# Homo sapiens YKT6, Synaptobrevin homolog YKT6 (entries 1 to 236 of 946)

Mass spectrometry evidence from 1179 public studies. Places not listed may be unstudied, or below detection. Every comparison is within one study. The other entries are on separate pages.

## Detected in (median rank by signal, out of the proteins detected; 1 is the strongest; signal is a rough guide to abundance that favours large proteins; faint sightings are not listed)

iPSC-derived dopaminergic neurons; rank 480 of 8800 (1 study)
IMR-90 cells; rank 610 of 7500 (1 study)
bone marrow stromal cells; rank 410 of 2800 (2 studies, 66 to 740)
DAOY cells; rank 590 of 5900 (2 studies, 360 to 820)
prostate; rank 480 of 3800 (2 studies, 57 to 910)
mesangial cells; rank 650 of 6800 (1 study)
MKN45 cells; rank 450 of 2400 (1 study)
lens; rank 280 of 880 (2 studies, 170 to 380)
microglia; rank 800 of 7200 (1 study)
iPSC-derived neuronal cells; rank 870 of 7600 (1 study)
breast milk; rank 160 of 270 (2 studies, 34 to 300)
iPSC-derived midbrain dopaminergic neurons; rank 860 of 6800 (2 studies, 830 to 880)
synovial membrane; rank 870 of 7000 (1 study)
pancreatic neuroendocrine neoplasm; rank 880 of 7000 (1 study)
MDA-MB-415 cells; rank 670 of 4000 (1 study)
differentiated neural progenitor cells; rank 830 of 5900 (1 study)
iPSC-derived neurons; rank 900 of 6900 (5 studies, 790 to 1400)
1321N1 cells; rank 1100 of 11000 (1 study)
NCI-H1975 cells; rank 820 of 5500 (2 studies, 690 to 940)
mesenchymal stem cells; rank 870 of 6300 (3 studies, 860 to 2000)
SH-SY5Y cells; rank 950 of 7300 (14 studies, middle half 810 to 1100)
blood outgrowth endothelial cells; rank 1000 of 8300 (1 study)
LN-18 cells; rank 530 of 2300 (1 study)
brainstem; rank 720 of 4000 (1 study)
temporal cortex; rank 790 of 4800 (2 studies, 680 to 890)
COR-L24 cells; rank 1100 of 8500 (1 study)
NUGC-4 cells; rank 570 of 2300 (1 study)
cardiac endothelial cells; rank 1100 of 8400 (1 study)
prefrontal cortex; rank 1100 of 8500 (1 study)
CHME3 cells; rank 730 of 3800 (1 study)
brain endothelial cells; rank 1100 of 8500 (1 study)
lung endothelial cells; rank 1100 of 8500 (1 study)
LGG275 astrocytoma cells; rank 880 of 5300 (1 study)
SK-MEL-147 cells; rank 1100 of 8000 (1 study)
liver endothelial cells; rank 1100 of 8400 (1 study)
QH cells; rank 730 of 3500 (1 study)
OECM-1 cells; rank 1000 of 6700 (1 study)
HFE145 cells; rank 600 of 2400 (1 study)
colorectal cancer organoids; rank 980 of 6300 (2 studies, 850 to 1100)
iPSC-derived endothelial cells; rank 1000 of 6700 (1 study)
mammary xenograft tumor (Homo sapiens with Mus musculus); rank 1100 of 8100 (1 study)
H1299 cells; rank 1100 of 7300 (3 studies, 850 to 2000)
U1 cells (Homo sapiens with Human immunodeficiency virus 1); rank 1000 of 6400 (1 study)
glioma stem cells; rank 1100 of 7000 (3 studies, 950 to 1700)
kidney endothelial cells; rank 1200 of 8500 (1 study)
Ewing sarcoma cells; rank 1100 of 7300 (1 study)
Flp-In 293 cells; rank 1100 of 7700 (1 study)
lung microvascular endothelial cells; rank 870 of 4600 (1 study)
BLM cells; rank 1100 of 7700 (1 study)
iPSC-derived astrocytes (Homo sapiens with JC polyomavirus); rank 1100 of 7600 (1 study)
GAMG cells; rank 1100 of 7000 (2 studies, 890 to 1300)
substantia nigra; rank 920 of 4800 (3 studies, 780 to 1700)
lentoid bodies; rank 1200 of 8700 (1 study)
Calu-3 cells (Homo sapiens with Severe acute respiratory syndrome coronavirus 2); rank 1200 of 7400 (4 studies, 680 to 1200)
HPNE cells; rank 940 of 4900 (1 study)
coronary artery smooth muscle cells; rank 810 of 3600 (2 studies, 750 to 870)
SK-N-SH cells (Homo sapiens with Severe acute respiratory syndrome coronavirus 2); rank 930 of 4600 (1 study)
SK-MEL-28 cells; rank 1400 of 11000 (1 study)
hippocampal graft (Homo sapiens with Mus musculus); rank 1200 of 7600 (1 study)
Merkel cell carcinoma xenograft tumor (Homo sapiens with Mus musculus); rank 1400 of 11000 (1 study)
T-ALL cells; rank 1200 of 7500 (1 study)
induced neurons; rank 1100 of 5900 (5 studies, 740 to 1400)
RCC4 cells; rank 1100 of 6300 (1 study)
A673 cells; rank 1100 of 5900 (2 studies, 810 to 1400)
HLE-B3 cells; rank 960 of 4600 (1 study)
143B cells; rank 960 of 4500 (1 study)
NCI-H23 cells; rank 1000 of 5400 (2 studies, 1000 to 1100)
SW480 cells; rank 1100 of 6500 (9 studies, middle half 850 to 1400)
cerebral cortex; rank 980 of 4600 (6 studies, 85 to 2500)
HEK293 Flp-In cells; rank 1300 of 8400 (1 study)
WM239A cells; rank 1200 of 7200 (1 study)
NCH82 cells; rank 740 of 2600 (1 study)
vertebra bone marrow; rank 1100 of 5400 (1 study)
LNCaP AI cells; rank 1200 of 6700 (1 study)
LN-229 cells; rank 780 of 2900 (1 study)
NT2-D1 cells; rank 1000 of 4800 (1 study)
gingival fibroblasts (Homo sapiens with Human alphaherpesvirus 1); rank 1100 of 5200 (1 study)
SW620 cells; rank 1200 of 6500 (5 studies, 880 to 2400)
OKF6/TERT1 cells; rank 950 of 4100 (1 study)
high-grade glioma; rank 870 of 3500 (2 studies, 110 to 1600)
HUVEC; rank 1200 of 6300 (6 studies, 850 to 1900)
dentate gyrus; rank 1000 of 4900 (1 study)
KM12C cells; rank 1200 of 6800 (1 study)
limbal epithelial stem cells; rank 960 of 4100 (1 study)
placenta barrier model; rank 1300 of 7000 (1 study)
kidney tubular epithelial cells; rank 1400 of 9200 (1 study)
meibomian gland carcinoma cells; rank 930 of 3800 (1 study)
ABC-1 cells; rank 880 of 3300 (1 study)
glioblastoma tumor; rank 860 of 3100 (1 study)
H4 cells; rank 1100 of 5100 (1 study)
aortic endothelial cells; rank 1200 of 6100 (2 studies, 1100 to 1300)
KM12SM cells; rank 1300 of 6700 (1 study)
MDA-MB-468 cells; rank 1200 of 5600 (5 studies, 880 to 1600)
BJ-5ta cells; rank 1200 of 6400 (1 study)
HMy2.C1R cells; rank 1400 of 7700 (1 study)
NCI-H1568 cells; rank 1300 of 7200 (1 study)
HFFF-TERT fibroblasts (Homo sapiens with Vaccinia virus); rank 1300 of 6900 (2 studies, 1200 to 1400)
MRC-5 cells (Homo sapiens with Simian adenovirus Y25 with Severe acute respiratory syndrome coronavirus 2); rank 1200 of 5900 (1 study)
HaCaT cells (Homo sapiens with Human alphaherpesvirus 1); rank 1200 of 5800 (1 study)
cultured adipocytes; rank 1200 of 6000 (1 study)
pelvis bone marrow; rank 1200 of 5500 (1 study)
PC-3 cells; rank 1200 of 5800 (10 studies, middle half 1100 to 1400)
HCC1937 cells; rank 1000 of 4100 (1 study)
AC16 cells (Homo sapiens with Severe acute respiratory syndrome coronavirus 2); rank 1000 of 4400 (1 study)
U2OS cells; rank 1100 of 5000 (19 studies, middle half 940 to 1300)
MO3.13 cells; rank 890 of 3200 (1 study)
white matter; rank 950 of 3600 (3 studies, 92 to 1400)
myoblasts (Homo sapiens with Zika virus); rank 910 of 3300 (1 study)
pancreatic stellate cells; rank 1000 of 4200 (1 study)
OE19 cells; rank 910 of 3200 (1 study)
fibroblasts; rank 1300 of 6800 (5 studies, 870 to 3100)
medulloblastoma tumor; rank 1500 of 8300 (1 study)
HFFF2 cells; rank 1300 of 6700 (1 study)
EGI-1 cells; rank 1200 of 5800 (1 study)
testis; rank 1000 of 3900 (2 studies, 390 to 1600)
BT-20 cells; rank 1300 of 6000 (2 studies, 810 to 1700)
telencephalic organoids; rank 1200 of 5900 (1 study)
endothelial colony forming cells; rank 1500 of 8300 (1 study)
3D bone model; rank 940 of 3300 (1 study)
oral squamous cell carcinoma tissue; rank 670 of 1700 (1 study)
pluripotent stem cell-derived neurons; rank 1000 of 4100 (1 study)
medulloblastoma; rank 1400 of 7700 (2 studies, 1400 to 1500)
SNU-387 cells; rank 1300 of 6300 (2 studies, 770 to 1800)
HFFF-TERT fibroblasts; rank 1400 of 6900 (2 studies, 1300 to 1400)
Huh7 cells (Homo sapiens with SARS coronavirus); rank 1300 of 6500 (1 study)
Calu-3 cells; rank 1400 of 7400 (2 studies, 1200 to 1700)
articular chondrocytes; rank 1400 of 7200 (1 study)
iPSC-derived astrocytes; rank 1400 of 6800 (4 studies, 95 to 2900)
blood neutrophils; rank 1100 of 4000 (7 studies, 440 to 1600)
skull bone marrow; rank 1100 of 4300 (1 study)
cerebellum; rank 1000 of 3700 (4 studies, 720 to 2200)
786-O cells; rank 620 of 1400 (2 studies, 280 to 970)
astrocytes; rank 1100 of 4000 (3 studies, 970 to 1700)
SK-MEL-2 cells; rank 1400 of 6600 (1 study)
patient-derived tumoroids; rank 1400 of 6600 (1 study)
tumor; rank 1400 of 6200 (1 study)
low-grade serous ovarian cancer cells; rank 1000 of 3400 (1 study)
LM3 cells; rank 1200 of 5300 (1 study)
TT cells; rank 1500 of 8100 (1 study)
Purkinje cells; rank 1000 of 3400 (1 study)
melanoma; rank 1500 of 7300 (3 studies, 1100 to 1500)
SW1463 cells; rank 1600 of 8600 (1 study)
glioblastoma; rank 1000 of 3600 (7 studies, 790 to 2200)
AGS cells; rank 1300 of 5300 (3 studies, 1100 to 2600)
NCI-H1650 cells; rank 1000 of 3300 (1 study)
HK-2 cells (Homo sapiens with Severe acute respiratory syndrome coronavirus 2); rank 1100 of 4300 (1 study)
Huh7 cells (Homo sapiens with MERS coronavirus); rank 1400 of 6900 (1 study)
AC16 cells; rank 1400 of 6500 (2 studies)
SW480 and SW620 cells; rank 1100 of 3700 (1 study)
U251 cells; rank 1300 of 5400 (3 studies, 1100 to 1600)
brain microvascular endothelial cells; rank 1200 of 4900 (5 studies, 780 to 1900)
iPSC-derived myoblasts; rank 1300 of 5700 (1 study)
HFFF2 cells (Homo sapiens with Human betaherpesvirus 5); rank 1500 of 6800 (1 study)
MCF7 and T47D cells; rank 1500 of 7400 (1 study)
MNT-1 cells; rank 1300 of 5800 (2 studies, 510 to 2200)
trophectoderm-like cells; rank 1600 of 8600 (1 study)
A549 cells (Homo sapiens with Simian adenovirus Y25 with Severe acute respiratory syndrome coronavirus 2); rank 1400 of 6400 (1 study)
neurons; rank 1300 of 5800 (1 study)
brain; rank 1300 of 5100 (3 studies, 1100 to 2100)
HaCaT cells; rank 1200 of 4900 (6 studies, 1100 to 2300)
CA1 region of hippocampus; rank 1300 of 5300 (1 study)
prostate cancer organoids; rank 1500 of 7100 (1 study)
lymphoma cell lines; rank 1700 of 9100 (1 study)
neural progenitor cells; rank 1500 of 6500 (4 studies, 1300 to 2000)
leukemic stem/progenitor cells; rank 1600 of 7800 (1 study)
SNU-C5 cells (Homo sapiens with Escherichia coli); rank 1700 of 9100 (1 study)
iPSC-derived retinal pigment epithelium; rank 1600 of 7600 (1 study)
T47D cells; rank 1200 of 4300 (8 studies, middle half 1100 to 1300)
double-positive cells; rank 1400 of 5800 (1 study)
patient-derived glioblastoma cells; rank 1200 of 4100 (1 study)
skin organoid epidermis; rank 1500 of 7100 (1 study)
RD cells (Homo sapiens with Enterovirus A71); rank 930 of 2600 (1 study)
stratum corneum; rank 1100 of 3500 (1 study)
bladder cancer cell lines; rank 1300 of 4900 (1 study)
red blood cells; rank 530 of 840 (3 studies, 460 to 550)
Capan-2 cells; rank 1300 of 4900 (1 study)
NT2 cells; rank 1500 of 6100 (2 studies, 1200 to 1700)
SGBS preadipocytes; rank 950 of 2600 (1 study)
neural stem cells; rank 1700 of 8400 (2 studies, 1500 to 1900)
hepatic progenitor cells; rank 1100 of 3400 (1 study)
rectal cancer; rank 1200 of 4000 (1 study)
tumor pericytes; rank 1400 of 5600 (1 study)
cerebral organoids; rank 1500 of 6100 (6 studies, 1100 to 1900)
K029A cells; rank 1500 of 6600 (1 study)
ACH-3P cells; rank 960 of 2600 (1 study)
A549 cells (Homo sapiens with Influenza A virus); rank 1600 of 7100 (4 studies, 1300 to 3200)
HT-1080 cells; rank 1300 of 5000 (5 studies, 950 to 2200)
dermal lymphatic endothelial cells; rank 1300 of 4600 (1 study)
subplate; rank 550 of 830 (1 study)
HCCLM3 cells; rank 1500 of 5800 (1 study)
H1688 cells; rank 890 of 2200 (1 study)
A431 cells; rank 1500 of 6200 (4 studies, 1200 to 3600)
HMEC-1 cells; rank 1100 of 3300 (1 study)
SNU-423 cells; rank 1600 of 6600 (1 study)
cytotrophoblast progenitor cells; rank 1000 of 2900 (1 study)
cholangiocytes; rank 1700 of 7500 (1 study)
SCaBER cells; rank 1400 of 5400 (1 study)
entorhinal cortex; rank 1300 of 4800 (1 study)
induced pluripotent stem cells; rank 1700 of 7500 (16 studies, middle half 1500 to 2000)
A375 cells; rank 1500 of 5800 (15 studies, middle half 1300 to 1800)
SNU-C5 cells; rank 1700 of 8000 (1 study)
olfactory bulb; rank 1100 of 3000 (2 studies, 730 to 1400)
ChiPS4 cells; rank 1200 of 3900 (1 study)
pancreatic β-like cell spheroids; rank 940 of 2400 (1 study)
breast; rank 1500 of 5900 (3 studies, 1000 to 1600)
cortical plate; rank 980 of 2600 (1 study)
VCaP cells; rank 1500 of 6300 (2 studies, 1400 to 1700)
HPAF-II cells; rank 1100 of 3400 (2 studies, 1100 to 1200)
ARPE-19 cells; rank 1600 of 6600 (2 studies, 1300 to 1900)
SU.86.86 cells; rank 1700 of 7900 (1 study)
brain organoids (Homo sapiens with Oropouche virus); rank 1400 of 5200 (1 study)
LS1034 cells; rank 1700 of 7900 (1 study)
skin fibroblasts; rank 1300 of 4400 (7 studies, 200 to 2200)
hippocampus; rank 1300 of 4100 (4 studies, 440 to 2200)
A549 cells (Homo sapiens with Influenza B virus); rank 1400 of 5300 (1 study)
A549-ACE2 cells (Homo sapiens with Severe acute respiratory syndrome-related coronavirus); rank 1500 of 5700 (1 study)
BxPC-3 cells; rank 1100 of 3400 (2 studies)
perirhinal cortex; rank 1400 of 4900 (1 study)
SK-N-SH cells (Homo sapiens with Japanese encephalitis virus); rank 1100 of 3200 (1 study)
metastatic pancreatic ductal adenocarcinoma tumor; rank 1600 of 7000 (1 study)
colon goblet cells; rank 1600 of 6800 (1 study)
SCC61 cells; rank 1100 of 3300 (1 study)
macrophages; rank 1200 of 3900 (1 study)
iPSC-derived microglia; rank 1600 of 6500 (3 studies, 1400 to 1800)
skin-derived mast cells; rank 1300 of 4100 (1 study)
RERF-LC-KJ cells; rank 1100 of 3300 (1 study)
A549 cells; rank 1600 of 6400 (25 studies, middle half 1200 to 1800)
blood platelets; rank 1100 of 3200 (3 studies, 820 to 1300)
bronchial epithelial cells; rank 1500 of 5500 (1 study)
iPSC-derived macrophages; rank 1300 of 4500 (4 studies, 880 to 2400)
KM12 cells; rank 1500 of 5500 (2 studies, 1400 to 1600)
A549-ACE2 cells (Homo sapiens with Severe acute respiratory syndrome coronavirus 2); rank 1500 of 5700 (3 studies, 1400 to 2100)
iPSC-derived cardioids; rank 1400 of 4600 (1 study)
pluripotent stem cells; rank 1500 of 5600 (1 study)
pancreatic duct-like organoids; rank 1400 of 5200 (2 studies, 1200 to 1600)
premotor cortex; rank 1200 of 3700 (1 study)